Title: Tnfsf13 (Tumor necrosis factor ligand superfamily member 13), Mus musculus [Q9D777]

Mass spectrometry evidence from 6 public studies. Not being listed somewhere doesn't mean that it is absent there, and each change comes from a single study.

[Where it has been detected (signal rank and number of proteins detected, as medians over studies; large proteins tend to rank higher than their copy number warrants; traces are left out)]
lung — #4400 of 7100 (2 studies, 3000 to 5800)

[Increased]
LPS plus dexamethasone vs LPS alone (24 h) — bone marrow-derived macrophages differentiated in vitro with M-CSF from C57BL/6J mice — 2× (n=4)
day 4 neutrophils vs day 0 progenitors, control cells — neutrophils differentiated from mouse Hoxb8 cells for 4 days vs mouse Hoxb8 cell-derived progenitors, before differentiation — quantified only in d4 control (n=3)
Pax6+/- mutant vs Pax6+/+ control, basal tears — tears of adult male mice — 1.7× (n=5)

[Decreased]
LPS (10 ng/ml, 24 h) vs untreated — bone marrow-derived macrophages differentiated in vitro with M-CSF from C57BL/6J mice — 2.7× (n=4)
DSS colitis day 10 vs healthy — decellularized extracellular matrix of colon from mice — 3.4× (n=5)
corneal abrasion (18 h) vs basal, in Pax6+/+ mice — tears of adult female mice — 1.5× (n=5)